## APZ42_012329, Uncharacterized protein, Daphnia magna

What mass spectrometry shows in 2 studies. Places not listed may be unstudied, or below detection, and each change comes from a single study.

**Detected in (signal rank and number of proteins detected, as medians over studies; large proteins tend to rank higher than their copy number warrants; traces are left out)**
- whole body	#740 of 4400 (1 study)
- whole organism	#950 of 2300 (1 study)
- gut	#1700 of 5000 (1 study)